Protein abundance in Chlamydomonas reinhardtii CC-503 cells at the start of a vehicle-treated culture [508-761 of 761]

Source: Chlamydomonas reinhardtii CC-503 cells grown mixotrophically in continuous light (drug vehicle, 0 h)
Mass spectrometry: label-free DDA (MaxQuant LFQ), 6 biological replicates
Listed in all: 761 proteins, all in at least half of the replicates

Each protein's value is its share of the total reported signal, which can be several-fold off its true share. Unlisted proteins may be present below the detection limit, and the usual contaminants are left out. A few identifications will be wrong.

CHLREDRAFT_182801 – Uncharacterized protein [A8IDY8]  170 ppm
SDH1 – Succinate dehydrogenase [ubiquinone] flavoprotein subunit, mitochondrial [A8HP06]  170 ppm
RPL27 – 60S ribosomal protein L27 [A8IQC1]  170 ppm
CHLREDRAFT_145636 – Predicted protein [A8ISG3]  170 ppm
CHLREDRAFT_196378 – Isomerase [A8J1Z2]  160 ppm
CHLREDRAFT_206257 – DUF7880 domain-containing protein [A8IS75]  160 ppm
CHLREDRAFT_155527 – Predicted protein [A8I3X1]  160 ppm
LHCBM1 – Chlorophyll a-b binding protein, chloroplastic [A8JCU4]  160 ppm
NUOB22 – NADH:ubiquinone oxidoreductase 14 kDa subunit [Q6UKY8]  160 ppm
CHLREDRAFT_82208 – Predicted protein [A8JCW5]  160 ppm
rpl23 – Large ribosomal subunit protein uL23c [Q8HTL3]  160 ppm
EB1 – Microtubule plus-end binding protein [Q84TR5]  160 ppm
CHLREDRAFT_96369 – Predicted protein [A8JH10]  160 ppm
CHLREDRAFT_192833 – Uncharacterized protein [A8J7S1]  160 ppm
EIF1A – Eukaryotic initiation factor [A8I4H4]  160 ppm
CHLREDRAFT_76641 – DUF2470 domain-containing protein [A8I247]  160 ppm
CHLREDRAFT_190138 – Iron-binding zinc finger CDGSH type domain-containing protein [A8HND3]  160 ppm
RPL24 – Ribosomal protein L24 [A8J1A3]  160 ppm
ANK29 – Predicted protein [A8IQA5]  160 ppm
CHLREDRAFT_166690 – Predicted protein [A8I3E9]  160 ppm
SERRS2 – Seryl-trna synthetase [A8IRT6]  160 ppm
FKB16-5 – Peptidylprolyl isomerase [A8J3L3]  160 ppm
CPN10 – Chaperonin 10 [A8IDN1]  150 ppm
RPL18a – 60S ribosomal protein L18a [A8HN50]  150 ppm
THF1 – Inositol phosphatase-like protein [A8HR79]  150 ppm
CHLREDRAFT_192081 – Protein phosphatase 2C [A8J4N7]  150 ppm
TIC22 – 22 kDa translocon at the inner membrane of chloroplasts [A8IV59]  150 ppm
UROS – Uroporphyrinogen-iii synthase [A8J4K4]  150 ppm
NUO13 – NADH dehydrogenase [ubiquinone] 1 alpha subcomplex subunit 12 [Q6UP31]  150 ppm
CHLREDRAFT_190852 – Predicted protein [A8IYG2]  150 ppm
CHLREDRAFT_181988 – Uncharacterized protein [A8IAE5]  150 ppm
CHLREDRAFT_188464 – Thiamine pyrimidine synthase [A8IGU4]  150 ppm
CHLREDRAFT_156203 – Glycine-rich protein [A8HTG7]  150 ppm
EZY22 – NAD-dependent epimerase/dehydratase [A2PZD2]  150 ppm
POA1 – Proteasome subunit alpha type [A8IRE2]  150 ppm
UBC9 – Ubiquitin conjugating enzyme [A8JBJ3]  150 ppm
CPLD44 – Thylakoid lumenal protein [A8J6G0]  150 ppm
PYC1 – Pyruvate carboxylase [A8HXT4]  150 ppm
FAP24 – Flagellar associated protein [A8I7W0]  150 ppm
RPL35a – Ribosomal protein L35a [A8I0Y2]  150 ppm
RPS8 – 40S ribosomal protein S8 [A8HVQ1]  150 ppm
CHLREDRAFT_178140 – Predicted protein [A8JC18]  150 ppm
AGK1 – Acetylglutamate kinase-like protein [A8HPI1]  150 ppm
FAB2 – Plastid acyl-ACP desaturase [A8IQB8]  150 ppm
BCA2 – Branched-chain-amino-acid aminotransferase [A8I5J8]  150 ppm
PFD1 – Prefoldin subunit 3 [A8HXD3]  140 ppm
CHLREDRAFT_175534 – Predicted protein [A8J496]  140 ppm
CAG1 – Gamma carbonic anhydrase [A8JHY4]  140 ppm
CDSP32 – Plastidic thioredoxin-like protein [A8IUG8]  140 ppm
HMOX1 – Heme oxygenase [A8ICF4]  140 ppm
CPLD2 – Uncharacterized protein [A8IX81]  140 ppm
REF1 – RNA export factor [A8I1B8]  140 ppm
RPL7 – Ribosomal protein L7 [A8IVE2]  140 ppm
RPS21 – 40S ribosomal protein S21 [A8IXG3]  130 ppm
SMP3 – Small nuclear ribonucleoprotein E [A8IYZ2]  130 ppm
HDH1 – Histidinol dehydrogenase, chloroplastic [A8IA89]  130 ppm
PRPS21 – Plastid ribosomal protein S21 [A8HPN4]  130 ppm
CHLREDRAFT_106748 – Predicted protein [A8JBI1]  130 ppm
RPS24 – 40S ribosomal protein S24 [A8I0I1]  130 ppm
FAP204 – Obg-like ATPase 1 [A8I495]  130 ppm
CHLD – Mg-protoporphyrin IX chelatase [A8I531]  130 ppm
CHLREDRAFT_188593 – 2-C-methyl-D-erythritol 2,4-cyclodiphosphate synthase [A8IJL3]  130 ppm
sfa – SF-assemblin [Q546J6]  130 ppm
PSBP4 – Lumenal PsbP-like protein [A8J4E8]  130 ppm
CHLREDRAFT_184643 – Predicted protein [A8J4I5]  130 ppm
EZY10 – Adrenodoxin reductase [A2PZC1]  130 ppm
RPL7a – Ribosomal protein L7a [A8J567]  130 ppm
PDH2 – Pyruvate dehydrogenase E1 beta subunit [A8IWK9]  130 ppm
IDH3 – Isocitrate dehydrogenase [A8J9S7]  130 ppm
PHB2 – Prohibitin [A8J633]  130 ppm
PRO1 – Profilin [Q94KS3]  130 ppm
CHLREDRAFT_167053 – Protein kinase C binding protein [A8HVN9]  130 ppm
RPS16 – Ribosomal protein S16 [A8HSU7]  130 ppm
CHLREDRAFT_143082 – Dehydroascorbate reductase [A8I0K9]  120 ppm
PHOA – Alpha-1,4 glucan phosphorylase [Q2VA40]  120 ppm
CHLREDRAFT_206121 – Methylenetetrahydrofolate dehydrogenase/ methylenetetrahydrofolate cyclohydrolase [A8IQS8]  120 ppm
HTB38 – Histone H2B [A8IW84]  120 ppm
CHLREDRAFT_166662 – Protein kinase-like protein [A8I368]  120 ppm
TIC110 – 110 kDa translocon of chloroplast envelope inner membrane [A8I023]  120 ppm
STA2 – Starch synthase, chloroplastic/amyloplastic [A8J6F5]  120 ppm
CHLREDRAFT_110360 – Predicted protein [A8JK20]  120 ppm
RPL10a – Ribosomal protein [A8I4T2]  120 ppm
LCI9 – Low-CO2-inducible protein [A8J0B1]  120 ppm
CHLREDRAFT_189231 – NUDIX hydrolase family protein [A8IRT8]  120 ppm
CHLREDRAFT_117306 – Predicted protein [A8IWJ5]  120 ppm
CDJ1 – Chloroplast DnaJ-like protein [Q66YD3]  110 ppm
CHLREDRAFT_156470 – Predicted protein [A8IHL6]  110 ppm
CHLREDRAFT_184386 – High mobility group protein [A8J3F0]  110 ppm
CHLREDRAFT_190448 – Predicted protein [A8IWL3]  110 ppm
LCI19 – Gamma hydroxybutyrate dehydrogenase [A8JA41]  110 ppm
ADH1 – Dual function alcohol dehydrogenase / acetaldehyde dehydrogenase [A8JI07]  110 ppm
CHLREDRAFT_102512 – Predicted protein [A8IX17]  110 ppm
ACP1 – Acyl carrier protein [Q6UKY4]  110 ppm
CHLREDRAFT_155606 – Predicted protein [A8I282]  110 ppm
PDI4 – Protein disulfide isomerase [A8IHI1]  110 ppm
RFS1 – Riboflavin synthase [A8IPC9]  110 ppm
CHLREDRAFT_95661 – Predicted protein [A8J742]  110 ppm
CHLREDRAFT_182288 – CBM20 domain-containing protein [A8HW77]  110 ppm
NIP1 – NaCl-inducible protein [A8JGR1]  110 ppm
ATP15 – F1F0 ATP synthase epsilon subunit [A8ICT4]  110 ppm
MAA7 – Tryptophan synthase [A8IFZ9]  110 ppm
GSHR2 – Glutathione reductase [A8J0E5]  110 ppm
TEF3 – Predicted protein [A8ITK6]  100 ppm
HSP90A – Heat shock protein 90A [A8J1U1]  100 ppm
GP1 – Vegetative cell wall protein gp1 [A8J1D8]  100 ppm
CITRX – Thioredoxin-related protein CITRX [A8J0Q8]  100 ppm
SUI1A – Translation initiation protein [A8IP53]  100 ppm
GSTS2 – Glutathione S-transferase [A8JBB4]  100 ppm
CHLREDRAFT_193011 – Predicted protein [A8J989]  100 ppm
DVR1 – 3,8-divinyl protochlorophyllide a 8-vinyl reductase [A8HMQ3]  100 ppm
CHLREDRAFT_139758 – NAD(P) transhydrogenase [A8JCP5]  100 ppm
CCP1 – Low-CO2-inducible chloroplast envelope protein [A8IT08]  100 ppm
CHLREDRAFT_138493 – Lysine--tRNA ligase [A8J7C8]  100 ppm
CLPD1 – ClpD chaperone, Hsp100 family [A8I1M5]  100 ppm
ZNJ1 – DnaJ-like zinc-finger protein [A8JFP5]  99 ppm
CHLREDRAFT_64643 – Kelch repeat protein [A8J2W4]  99 ppm
LhcI-4 – Chlorophyll a-b binding protein, chloroplastic [Q75VY7]  99 ppm
CHLREDRAFT_148922 – Predicted protein [A8J0B3]  99 ppm
EIF3D – Eukaryotic initiation factor [A8JJH8]  99 ppm
CHLREDRAFT_119290 – Predicted protein [A8J387]  99 ppm
CHLREDRAFT_192620 – Predicted protein [A8J5N1]  98 ppm
GDIC1 – Guanosine nucleotide diphosphate dissociation inhibitor [A8J146]  98 ppm
HCP3 – Hybrid-cluster protein [A8J090]  97 ppm
risp – Cytochrome b-c1 complex subunit Rieske, mitochondrial [Q8HEB4]  97 ppm
RPN10 – 26S proteasome regulatory subunit [A8J8U1]  96 ppm
GGPS – Geranylgeranyl diphosphate synthase [A8JHU6]  96 ppm
CHLREDRAFT_184099 – Predicted protein [A8IYN3]  95 ppm
SHKG1 – 3-phosphoshikimate 1-carboxyvinyltransferase [A8JH48]  95 ppm
MMP1 – Matrix metalloproteinase [A8JII3]  94 ppm
FKB18 – Peptidylprolyl isomerase [A8I1U5]  94 ppm
OGD2 – Dihydrolipoamide succinyltransferase, oxoglutarate dehydrogenase E2 component [A8ITS8]  93 ppm
PRPL35 – 50S ribosomal protein L35 [A8JEP1]  93 ppm
EZY11 – UDP-Glucose:protein transglucosylase [A2PZC2]  91 ppm
CHLREDRAFT_184707 – Uncharacterized protein [A8J538]  90 ppm
GMP1 – GDP-D-mannose pyrophosphorylase [A8J3F9]  89 ppm
psaA – Photosystem I P700 chlorophyll a apoprotein A1 [P12154]  88 ppm
RPL37a – Ribosomal protein L37a [A8HY08]  87 ppm
CHLREDRAFT_104778 – Predicted protein [A8J3Y3]  86 ppm
CHLREDRAFT_193691 – Glutathione S-transferase [A8JBE2]  85 ppm
FAP23 – Flagellar associated protein, cobalamin adenosyltransferase-like protein [A8JFX7]  84 ppm
Lhl3 – Lhc-like protein Lhl3 [Q5W9T2]  84 ppm
CHLREDRAFT_188222 – CR008 protein [Q84X79]  84 ppm
CHLREDRAFT_156911 – Predicted protein [A8IRT5]  81 ppm
NOP58 – Nucleolar protein, component of C/D snoRNPs [A8IID0]  80 ppm
CPLD42 – Membrane protein [A8JG04]  80 ppm
CHLREDRAFT_108674 – Predicted protein [A8JHQ3]  79 ppm
CHLREDRAFT_185022 – Enoyl reductase (ER) domain-containing protein [A8J6Y3]  78 ppm
CHLREDRAFT_129070 – Uncharacterized protein [A8HQ77]  78 ppm
SMP4 – Small nuclear ribonucleoprotein Sm D2 [A8I074]  77 ppm
CGL37 – Shikimate kinase-related protein [A8J8M3]  76 ppm
CGL31 – 4a-hydroxytetrahydrobiopterin dehydratase [A8HN94]  76 ppm
HBV1 – Histone H2B [A8JCT1]  76 ppm
CGL63 – Uncharacterized protein [A8IHW6]  75 ppm
EIF3H – Eukaryotic translation initiation factor 3 subunit H [A8JBC8]  75 ppm
PSBP2 – PsbP-like protein [A8J3S9]  75 ppm
NUO9 – NADH:ubiquinone oxidoreductase ND9 subunit [A8IHL3]  75 ppm
CHLM – Mg protoporphyrin IX S-adenosyl methionine O-methyl transferase [A8JGJ6]  74 ppm
RBM8A – RNA binding motif protein [A8J5G1]  74 ppm
MSD2 – Superoxide dismutase [A8JAX1]  74 ppm
ATS2 – ATP-sulfurylase [A8I3V3]  73 ppm
HSP90C – Heat shock protein 90C [Q66T67]  73 ppm
RPT5 – 26S proteasome regulatory subunit [A8IIP7]  73 ppm
CAM1 – Calmodulin [A8IDP6]  72 ppm
CHLREDRAFT_189395 – Predicted protein [A8ISS9]  70 ppm
CYN28 – Peptidyl-prolyl cis-trans isomerase, cyclophilin-type [A8JHN8]  68 ppm
CHLREDRAFT_182023 – Uncharacterized protein [A8I8A6]  68 ppm
atpF – ATP synthase subunit b, chloroplastic [Q8HTL5]  67 ppm
SHKF1 – Shikimate kinase [A8IGF0]  65 ppm
SBD1 – Selenium binding protein [A8IFC8]  65 ppm
CHLREDRAFT_162765 – Mitochondrial NADH:ubiquinone oxidoreductase 23 kDa subunit [Q6QAY4]  65 ppm
AMYA2 – Alpha-amylase [A8J4D3]  65 ppm
RPL13a – Ribosomal protein L13a [A8IVU0]  63 ppm
PRP19 – Spliceosome component, nuclear pre-mRNA splicing factor [A8I9S6]  63 ppm
PDC1 – Mitochondrial pyruvate dehydrogenase complex, E1 component, alpha subunit [A8JCF6]  62 ppm
CHLREDRAFT_350 – Phosphomannomutase [A8IV36]  61 ppm
CHLREDRAFT_113915 – Predicted protein [A8HRV2]  61 ppm
CHLREDRAFT_111330 – Methylenetetrahydrofolate reductase [A8IAY6]  60 ppm
CHLREDRAFT_142055 – Predicted protein [A8HVG0]  59 ppm
CHLREDRAFT_152091 – Predicted protein [A8JAN9]  58 ppm
CHLREDRAFT_194669 – Uncharacterized protein [A8JGL0]  58 ppm
CHLREDRAFT_184434 – Uncharacterized protein [A8J3W1]  58 ppm
NUOA9 – NADH:ubiquinone oxidoreductase 39 kDa subunit [Q6V506]  56 ppm
EFG8 – Elongation factor Tu [A8HXR2]  56 ppm
CHLREDRAFT_38643 – Predicted protein [A8J0R6]  56 ppm
CHLREDRAFT_158173 – Uncharacterized protein [A8J152]  54 ppm
SNE6 – UDP-glucose 4-epimerase [A8J9S9]  54 ppm
DXR1 – 1-deoxy-D-xylulose 5-phosphate reductoisomerase [A8IY85]  54 ppm
RPL19 – Ribosomal protein L19 [A8IA18]  54 ppm
RPL3 – Ribosomal protein L3 [A8ID84]  54 ppm
CHLREDRAFT_190063 – Uncharacterized protein [A8HMW1]  54 ppm
182390p – Leucine zipper transcription factor-like protein 1 [A8HYK1]  53 ppm
PBA2 – 20S proteasome beta subunit A2 [A8IVY4]  52 ppm
CHLREDRAFT_192175 – Uncharacterized protein [A8J525]  51 ppm
tab2 – PsaB RNA binding protein [Q7X8Y6]  50 ppm
CHLREDRAFT_113407 – Predicted protein [A8I0R6]  50 ppm
CHLREDRAFT_153630 – Predicted protein [A8JES5]  50 ppm
Lci2 – Low CO2 inducible gene [O81648]  50 ppm
TIG1 – Chloroplast trigger factor [A8JD56]  49 ppm
CGL28 – RNA binding protein [A8IIL8]  48 ppm
CHLREDRAFT_141616 – Predicted protein [A8I2P1]  48 ppm
PYR2 – Aspartate carbamoyltransferase [A8IAK9]  47 ppm
DPD1 – Diaminopimelate decarboxylase [A8HNC0]  47 ppm
CHLRE_05g240850v5 – Hydroxymethylpyrimidine phosphate synthase [A8J841]  46 ppm
POA3 – Proteasome subunit alpha type [A8ID63]  46 ppm
CHLREDRAFT_183265 – Predicted protein [A8IQW4]  46 ppm
CHLREDRAFT_82554 – Predicted protein [A8JEN9]  44 ppm
CHLREDRAFT_174686 – Predicted protein [A8J218]  43 ppm
NUOS5 – NADH:ubiquinone oxidoreductase 10 kDa subunit [Q6TH88]  43 ppm
MDAR1 – Monodehydroascorbate reductase [A8JDG4]  43 ppm
CHLREDRAFT_99391 – Predicted protein [A8IF73]  42 ppm
RPN12 – 26S proteasome regulatory subunit [A8IR87]  42 ppm
RRA1 – 4-hydroxy-4-methyl-2-oxoglutarate aldolase [A8HTH5]  41 ppm
CHLREDRAFT_187219 – Serine/threonine protein phosphatase [A8HXX4]  41 ppm
CHLREDRAFT_99772 – Predicted protein [A8IH75]  41 ppm
NUOB14 – NADH:ubiquinone oxidoreductase B14 subunit [Q6UKY9]  41 ppm
POA7 – Proteasome endopeptidase complex [A8HP17]  40 ppm
CHLREDRAFT_147738 – Plastocyanin-like protein [A8IUY6]  40 ppm
GGH2 – Gamma-glutamyl hydrolase [A8HVE0]  40 ppm
CHLREDRAFT_186648 – Transcription factor [A8I9A1]  39 ppm
CHLREDRAFT_192476 – RNA binding protein [A8J6K7]  37 ppm
CGLD11 – Predicted protein [A8JEU3]  36 ppm
CHLREDRAFT_156054 – Protein kinase-like protein [A8I1J5]  36 ppm
NUO17 – NADH:ubiquinone oxidoreductase 17 kDa subunit [A8J843]  36 ppm
CHLREDRAFT_100523 – Predicted protein [A8IQZ3]  35 ppm
EIF5Bd – Eukaryotic initiation factor [A8IVW9]  35 ppm
CHLREDRAFT_173432 – Predicted protein [A8IYP3]  35 ppm
CHLREDRAFT_186741 – Uncharacterized protein [A8I2V7]  35 ppm
CHLREDRAFT_196071 – Predicted protein [A8HYF5]  35 ppm
CHLREDRAFT_135067 – MIR domain-containing protein [A8HSJ6]  34 ppm
FAP252 – Flagellar associated protein [A8I1S7]  34 ppm
clpP – ATP-dependent Clp protease proteolytic subunit [P42380]  34 ppm
FAP115 – Flagellar associated protein [A8JDK1]  34 ppm
FOX1 – Multicopper ferroxidase [A8IZT9]  34 ppm
CCT1 – T-complex protein 1, alpha subunit [A8IIP9]  33 ppm
CHLREDRAFT_187330 – Predicted protein [A8HYX0]  33 ppm
CHLREDRAFT_173642 – Predicted protein [A8IZY5]  32 ppm
NIFU3 – Iron-sulfur cluster assembly protein [A8IR30]  32 ppm
CHLREDRAFT_189410 – Uncharacterized protein [A8ISV8]  32 ppm
TBA1 – PsbA translation factor [A8HTK7]  32 ppm
RPL36a – Ribosomal protein L36a [A8IM74]  30 ppm
CHLREDRAFT_127079 – Thylakoid membrane protein [A8I547]  29 ppm
RPT4 – 26S proteasome regulatory subunit [A8IR41]  29 ppm
SNAPA1 – Alpha-SNAP [A8I1Y7]  29 ppm
FAP272 – Flagellar associated protein, calmodulin-like protein [A8IDN4]  28 ppm
EIF3F – Eukaryotic translation initiation factor 3 subunit F [A8J9A9]  27 ppm
CHLREDRAFT_192448 – Uncharacterized protein [A8J6H7]  26 ppm
RPS26 – 40S ribosomal protein S26 [A8IS22]  25 ppm
CHLREDRAFT_190684 – Predicted protein [A8IV18]  24 ppm
PRT1 – Anthranilate phosphoribosyltransferase [A8IBN0]  21 ppm
AHD1 – Bifunctional aspartate kinase/homoserine dehydrogenase [A8J1S7]  21 ppm
CHLREDRAFT_191001 – BAR domain-containing protein [A8IZS7]  20 ppm
CHLREDRAFT_191206 – Predicted protein [A8J0Q2]  17 ppm
CHLREDRAFT_140970 – Predicted protein [A8IBV4]  12 ppm
NIFS1 – Cysteine desulfurase [A8J0X7]  11 ppm